**Tars1 – Threonine--tRNA ligase 1, cytoplasmic, Rattus norvegicus**

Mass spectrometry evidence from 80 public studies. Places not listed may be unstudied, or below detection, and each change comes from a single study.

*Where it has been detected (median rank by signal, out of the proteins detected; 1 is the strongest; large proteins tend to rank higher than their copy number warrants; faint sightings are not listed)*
* oligodendrocyte precursor cells	no. 240 of 3400 (1 study)
* heart primordium	no. 360 of 7200 (1 study)
* cardiac fibroblasts	no. 240 of 2800 (1 study)
* NR8383 macrophages	no. 180 of 1300 (1 study)
* NR8383 cells	no. 310 of 3700 (2 studies, 160 to 460)
* astrocytes	no. 320 of 3700 (1 study)
* C6 cells	no. 190 of 1300 (1 study)
* RCS cells	no. 340 of 3400 (1 study)
* primitive heart tube	no. 560 of 7100 (1 study)
* INS-1E cells	no. 570 of 6300 (2 studies, 350 to 790)
* INS-1 832/13 cells	no. 420 of 3200 (1 study)
* PC12 cells	no. 470 of 3600 (3 studies, 370 to 1000)
* cardiomyocytes	no. 490 of 3500 (4 studies, 360 to 1300)
* INS-1 cells	no. 590 of 5000 (1 study)
* nucleus accumbens	no. 640 of 5900 (2 studies, 530 to 760)
* lateral septum	no. 520 of 3800 (1 study)
* medial prefrontal cortex	no. 620 of 4500 (1 study)
* liver	no. 500 of 2900 (12 studies, middle half 410 to 600)
* cardiomyocyte-neuron co-culture	no. 470 of 2500 (1 study)
* prostate	no. 600 of 3900 (1 study)
* frontal cortex	no. 740 of 5800 (2 studies, 600 to 880)
* R28 cells	no. 660 of 4200 (1 study)
* cortical neurons	no. 780 of 4700 (1 study)
* trigeminal ganglion	no. 840 of 4800 (1 study)
* cultured neuronal cells	no. 1000 of 6300 (1 study)
* primary hepatocytes	no. 640 of 2200 (1 study)
* submandibular gland	no. 1000 of 4700 (1 study)
* lung	no. 1100 of 5100 (3 studies, 1000 to 1100)
* spinal cord	no. 1200 of 5500 (4 studies, 220 to 2300)
* hippocampus	no. 1200 of 4600 (8 studies, middle half 660 to 1600)
* bone marrow mesenchymal stromal cells	no. 1500 of 7300 (1 study)
* ovary	no. 920 of 2400 (1 study)
* heart ventricle	no. 900 of 2100 (1 study)
* medial amygdala	no. 1300 of 4500 (1 study)
* right atrium	no. 1500 of 5700 (1 study)
* left atrium	no. 1600 of 5600 (1 study)
* skeletal muscle	no. 1100 of 2600 (2 studies, 1000 to 1100)
* testis	no. 1100 of 3000 (4 studies, 860 to 1300)
* spleen	no. 1100 of 2600 (1 study)
* cochlea	no. 960 of 2000 (1 study)
* kidney	no. 1400 of 4000 (6 studies, 1100 to 1900)
* colon	no. 920 of 1800 (1 study)
* cerebral cortex	no. 1400 of 3900 (1 study)
* left ventricle	no. 1600 of 5400 (1 study)
* brain	no. 1200 of 2800 (7 studies, 600 to 2100)
* bronchoalveolar lavage fluid	no. 740 of 1100 (1 study)
* heart left ventricle	no. 1400 of 3600 (2 studies, 1200 to 1700)
* neocortex	no. 1400 of 3300 (1 study)
* right ventricle	no. 1800 of 5300 (1 study)
* heart	no. 1700 of 4400 (5 studies, 860 to 2800)
* visual cortex	no. 1300 of 1900 (1 study)
* glomerulus	no. 2300 of 6200 (1 study)
* kidney tubules	no. 2300 of 5900 (1 study)
* cerebellum molecular layer	no. 2300 of 5100 (1 study)
* cerebellar white matter	no. 2600 of 4900 (1 study)
* atrial cardiomyocytes	no. 2500 of 4400 (1 study)

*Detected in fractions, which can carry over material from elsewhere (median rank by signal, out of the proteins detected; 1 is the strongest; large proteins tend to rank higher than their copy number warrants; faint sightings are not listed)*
* INS-1E cells, cytoplasm	no. 260 of 6800 (1 study)
* PC12 cells, culture medium	no. 420 of 1900 (1 study)
* frontal cortex, synaptosomes	no. 800 of 6700 (1 study)
* cultured neuronal cells, culture medium	no. 740 of 2900 (1 study)
* hippocampus, synaptoneurosomes	no. 1100 of 3800 (1 study)

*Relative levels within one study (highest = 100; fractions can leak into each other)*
* liver 100, brain 29, testis 25, lung 23, down to heart 10
* fractions of INS-1E cells: cytoplasm 100, whole 22, membranes 1, nucleus 1

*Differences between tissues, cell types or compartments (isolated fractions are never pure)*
* brain vs liver, in Rattus norvegicus: 2.3-fold lower (n=3)
* defect callus with scaffold vs contralateral bone, diabetic rats, 21 days, in femoral bone tissue of rats: 1.4-fold lower (n=4)
* cytoplasm vs total lysate, in Rattus norvegicus INS-1E cells: 3.3-fold higher (n=3)
* membrane fraction vs total lysate, in Rattus norvegicus INS-1E cells: 18-fold lower (n=3)
* nucleus vs total lysate, in Rattus norvegicus INS-1E cells: 18-fold lower (n=3)
* kidney vs liver, in Rattus norvegicus: 2.8-fold lower (n=3)
* liver vs brain, in Rattus norvegicus: 3.2-fold higher (n=8, technical repeats)
* skeletal muscle vs liver, both fresh frozen, in Rattus norvegicus: 6.7-fold lower (n=4)
* skeletal muscle vs heart, in Rattus norvegicus: 2.2-fold higher (n=8, technical repeats)
* testis vs liver, both fresh frozen, in Rattus norvegicus: 3.2-fold lower (n=4)
* testis vs liver, in Rattus norvegicus: 2.2-fold lower (n=3)